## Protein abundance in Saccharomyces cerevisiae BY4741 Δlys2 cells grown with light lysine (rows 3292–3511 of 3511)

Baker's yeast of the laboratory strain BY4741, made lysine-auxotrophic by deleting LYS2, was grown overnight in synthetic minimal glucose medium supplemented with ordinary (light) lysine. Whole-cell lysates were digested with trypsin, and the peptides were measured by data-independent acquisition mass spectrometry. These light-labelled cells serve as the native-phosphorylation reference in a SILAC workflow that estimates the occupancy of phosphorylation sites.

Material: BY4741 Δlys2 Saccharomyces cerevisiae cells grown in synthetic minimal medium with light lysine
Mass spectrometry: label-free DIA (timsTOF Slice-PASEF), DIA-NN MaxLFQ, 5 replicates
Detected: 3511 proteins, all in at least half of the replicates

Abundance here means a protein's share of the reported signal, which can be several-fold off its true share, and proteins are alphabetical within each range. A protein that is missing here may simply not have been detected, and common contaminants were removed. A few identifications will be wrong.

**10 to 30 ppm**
Metallothionein expression activator (ACE2)
Magnesium transporter ALR1 (ALR1)
Inactive alanine aminotransferase (ALT2)
Probable amidase (AMD2)
Autophagy-related protein 2 (ATG2)
Serine/threonine-protein kinase BCK1/SLK1/SSP31 (BCK1)
Carnitine O-acetyltransferase, mitochondrial (CAT2)
Centromere DNA-binding protein complex CBF3 subunit A (CBF2)
Calcium-channel protein CCH1 (CCH1)
Translation initiation factor eIF2 assembly protein (CDC123)
Pre-mRNA-processing factor 17 (CDC40)
Chitin biosynthesis protein CHS6 (CHS6)
Cytochrome c oxidase assembly protein COX11, mitochondrial (COX11)
Cytochrome c oxidase assembly protein COX19 (COX19)
Cold sensitive U2 snRNA suppressor 2 (CUS2)
ATP-dependent RNA helicase DBP7 (DBP7)
Lariat debranching enzyme (DBR1)
tRNA pseudouridine(38/39) synthase (DEG1)
E3 ubiquitin-protein ligase DMA1 (DMA1)
3,2-trans-enoyl-CoA isomerase (ECI1)
1-phosphatidylinositol 3-phosphate 5-kinase FAB1 (FAB1)
Factor arrest protein 11 (FAR11)
SWIRM domain-containing protein FUN19 (FUN19)
Glycolytic genes transcriptional activator GCR2 (GCR2)
Glycogenin-1 (GLG1)
High-affinity glutamine permease (GNP1)
Probable GTPase-activating protein GYL1 (GYL1)
Histidine permease (HIP1)
Histone promoter control protein 2 (HPC2)
ATP-dependent helicase HRQ1 (HRQ1)
Translation initiation factor IF-2, mitochondrial (IFM1)
Increased rDNA silencing protein 4 (IRS4)
Dual specificity protein kinase KNS1 (KNS1)
Membrane-anchored lipid-binding protein LAM1 (LAM1)
Transcriptional activator of sulfur metabolism MET4 (MET4)
Mitochondrial RNA-splicing protein MRS4 (MRS4)
Phenylalanine--tRNA ligase, mitochondrial (MSF1)
Arginine--tRNA ligase, mitochondrial (MSR1)
Maintenance of telomere capping protein 4 (MTC4)
Protein NAM8 (NAM8)
Stress response protein NST1 (NST1)
Nuclear rim protein 1 (NUR1)
Nucleus-vacuole junction protein 1 (NVJ1)
Origin recognition complex subunit 4 (ORC4)
Flavin prenyltransferase PAD1, mitochondrial (PAD1)
Protein PCF11 (PCF11)
Syntaxin PEP12 (PEP12)
Peroxisome assembly protein 12 (PEX12)
Ribonucleases P/MRP protein subunit POP1 (POP1)
Pre-mRNA-splicing factor 38 (PRP38)
DNA replication complex GINS protein PSF2 (PSF2)
DNA replication complex GINS protein PSF3 (PSF3)
Serine/threonine-protein phosphatase 4 regulatory subunit 3 (PSY2)
SPS-sensor component PTR3 (PTR3)
Protein PXR1 (PXR1)
DNA repair protein RAD51 (RAD51)
Recyclin-1 (RCY1)
tRNA A64-2'-O-ribosylphosphate transferase (RIT1)
DNA-directed RNA polymerase, mitochondrial (RPO41)
Required for respiratory growth protein 7, mitochondrial (RRG7)
RNA polymerase I-specific transcription initiation factor RRN9 (RRN9)
Cullin-8 (RTT101)
Transcriptional regulatory protein RXT3 (RXT3)
Nuclear mRNA export protein SAC3 (SAC3)
Protein SCD5 (SCD5)
Histone-lysine N-methyltransferase, H3 lysine-4 specific (SET1)
Uncharacterized transporter SLY41 (SLY41)
Transcription regulatory protein SNF11 (SNF11)
Spindle pole body component SPC42 (SPC42)
Pre-mRNA-splicing factor SPP2 (SPP2)
Protein SRL2 (SRL2)
Protein SSH4 (SSH4)
Transcriptional factor SWI5 (SWI5)
SWI/SNF global transcription activator complex subunit SWP82 (SWP82)
Pre-mRNA-splicing factor SYF1 (SYF1)
Syntaxin-8 (SYN8)
Transcription initiation factor TFIID subunit 8 (TAF8)
tRNA wybutosine-synthesizing protein 2 (TRM12)
Transmembrane E3 ubiquitin-protein ligase 1 (TUL1)
Vacuolar protein sorting-associated protein 64 (VPS64)
Vacuolar protein sorting-associated protein 72 (VPS72)
Putative mitochondrial carnitine O-acetyltransferase (YAT1)
Uncharacterized membrane protein YBR220C (YBR220C)
Condensin complex subunit 3 (YCG1)
Sterol esterase 2 (YEH2)
Abasic site processing protein YMR114C (YMR114C)
Uncharacterized protein YNL193W (YNL193W)
Uncharacterized protein YOR097C (YOR097C)

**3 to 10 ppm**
Iron-regulated transcriptional activator AFT1 (AFT1)
General amino acid permease AGP1 (AGP1)
Autophagy-related protein 23 (ATG23)
Autophagy-related protein 40 (ATG40)
Target of rapamycin complex 2 subunit AVO1 (AVO1)
Vacuolar amino acid transporter 6 (AVT6)
Transcription factor TFIIIB component B'' (BDP1)
Condensin complex subunit 2 (BRN1)
GPI inositol-deacylase (BST1)
Bud site selection protein 20 (BUD20)
Transcription factor BYE1 (BYE1)
Phospholipid-transporting ATPase accessory subunit CDC50 (CDC50)
Chitin synthase 2 (CHS2)
DNA damage-binding protein CMR1 (CMR1)
Mannosyl phosphorylinositol ceramide synthase regulatory protein CSG2 (CSG2)
CTD kinase subunit alpha (CTK1)
CTD kinase subunit beta (CTK2)
Endonuclease CUE2 (CUE2)
RQC trigger complex subunit CUE3 (CUE3)
Pre-mRNA-splicing factor CWC23 (CWC23)
Cytokinesis protein 3 (CYK3)
DOCK-like protein 1 (DCK1)
2-deoxy-glucose resistant protein 2 (DGR2)
Serine--tRNA ligase, mitochondrial (DIA4)
Spliceosomal protein DIB1 (DIB1)
Protein DSF2 (DSF2)
Dynein heavy chain, cytoplasmic (DYN1)
Nonsense-mediated mRNA decay factor EBS1 (EBS1)
Pre-mRNA-splicing factor SLT11 (ECM2)
Protein-lysine N-methyltransferase EFM3 (EFM3)
Ethanolamine kinase (EKI1)
Telomere length regulation protein ELG1 (ELG1)
Enhancer of polycomb-like protein 1 (EPL1)
FAD-linked sulfhydryl oxidase ERV2 (ERV2)
rRNA-processing protein FCF1 (FCF1)
Genetic interactor of prohibitin 7, mitochondrial (GEP7)
GLC7-interacting protein 4 (GIP4)
Polynucleotide 5'-hydroxyl-kinase GRC3 (GRC3)
Halotolerance protein 9 (HAL9)
DNA polymerase alpha-associated DNA helicase A (HCS1)
HDA1 complex subunit 3 (HDA3)
Probable histone deacetylase HOS2 (HOS2)
High-osmolarity-induced transcription protein 1 (HOT1)
RING-box protein HRT1 (HRT1)
Isoleucine--tRNA ligase, mitochondrial (ISM1)
Serine/threonine-protein kinase KIN4 (KIN4)
Kinesin-like protein KIP2 (KIP2)
Kinesin-like protein KIP3 (KIP3)
Probable mannosyltransferase KTR5 (KTR5)
Protein LDB17 (LDB17)
Protein LIN1 (LIN1)
Lysine-specific permease (LYP1)
N-alpha-acetyltransferase 35, NatC auxiliary subunit (MAK10)
Protein MAK32 (MAK32)
ABC1 family protein MCP2 (MCP2)
Serine/threonine-protein kinase MEC1 (MEC1)
Mitochondrial F-box protein MFB1 (MFB1)
Protein MNE1 (MNE1)
tRNA dimethylallyltransferase (MOD5)
ATP-dependent DNA helicase MPH1 (MPH1)
Suppressor protein MPT5 (MPT5)
Peptide chain release factor 1, mitochondrial (MRF1)
Large ribosomal subunit protein uL30m (MRPL33)
MIOREX complex component 4 (MRX4)
Protein MSS18 (MSS18)
Phosphatidylinositol 4-phosphate 5-kinase MSS4 (MSS4)
Maintenance of telomere capping protein 5 (MTC5)
Mitochondrial carrier protein MTM1 (MTM1)
Kinetochore protein NDC80 (NDC80)
Na(+)/H(+) antiporter (NHA1)
Protein OCA4 (OCA4)
Outer spore wall protein 7 (OSW7)
Vacuolar segregation protein PEP7 (PEP7)
Pore and endoplasmic reticulum protein of 33 kDa (PER33)
Peroxisomal membrane protein PEX25 (PEX25)
Serine/threonine-protein kinase PKH2 (PKH2)
Nucleoporin POM34 (POM34)
Ribonucleases P/MRP protein subunit POP7 (POP7)
Pre-mRNA-splicing factor PRP46 (PRP46)
Phosphatidylserine decarboxylase proenzyme 2 (PSD2)
Protein PTI1 (PTI1)
mRNA-binding protein PUF2 (PUF2)
2-hydroxyacyl-CoA lyase (PXP1)
Rho-GTPase-activating protein RGD3 (RGD3)
Guanine nucleotide exchange factor subunit RIC1 (RIC1)
Telomere length regulator protein RIF1 (RIF1)
Serine/threonine-protein kinase RIO1 (RIO1)
Protein SCO1, mitochondrial (SCO1)
CRE-binding bZIP protein SKO1 (SKO1)
Phosphatidylinositol 4,5-bisphosphate-binding protein SLM2 (SLM2)
Ribonucleotide reductase inhibitor protein SML1 (SML1)
Transcription regulatory protein SNF6 (SNF6)
56 kDa U1 small nuclear ribonucleoprotein component (SNU56)
Phospholipase D1 (SPO14)
Protein SPP41 (SPP41)
Peroxisomal 2,4-dienoyl-CoA reductase SPS19 [(3E)-enoyl-CoA-producing] (SPS19)
Phosphatidylinositol N-acetylglucosaminyltransferase GPI3 subunit (SPT14)
Protein SPT23 (SPT23)
SAGA complex subunit SPT3 (SPT3)
Mediator of RNA polymerase II transcription subunit 12 (SRB8)
Meiotic mRNA stability protein kinase SSN3 (SSN3)
Protein STE5 (STE5)
SWR1-complex protein 7 (SWC7)
COMPASS component SWD3 (SWD3)
Transcriptional protein SWT1 (SWT1)
Pre-mRNA-splicing factor SYF2 (SYF2)
Transcription initiation factor TFIID subunit 3 (TAF3)
Phosphatidate cytidylyltransferase, mitochondrial (TAM41)
NEDD8-activating enzyme E1 regulatory subunit (ULA1)
Ubiquitin-like-specific protease 1 (ULP1)
Nutrient and stress factor 1 (USV1)
VPS4-associated protein 1 (VFA1)
Vacuolar cation-chloride cotransporter 1 (VHC1)
Vacuolar protein sorting-associated protein 3 (VPS3)
DnaJ protein homolog XDJ1 (XDJ1)
Uncharacterized protein YBR197C (YBR197C)
Uncharacterized protein YDL183C (YDL183C)
Uncharacterized protein YDR514C (YDR514C)
Uncharacterized protein YJR098C (YJR098C)
Splicing factor YJU2 (YJU2)
ATP-dependent DNA helicase II subunit 1 (YKU70)
F-box protein YLR352W (YLR352W)
Uncharacterized protein YLR407W (YLR407W)
Probable ADP-ribose 1''-phosphate phosphatase YML087W (YMR087W)
WD repeat-containing protein YMR102C (YMR102C)
Uncharacterized protein YPL034W (YPL034W)
GTP-binding protein YPT11 (YPT11)
Protein ZDS1 (ZDS1)

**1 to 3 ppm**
Protein ESC2 (ESC2)
Serine/threonine-protein phosphatase PP2A-like PPG1 (PPG1)
Serine/threonine-protein phosphatase PP-Z2 (PPZ2)
Zinc-regulated protein 8 (ZRG8)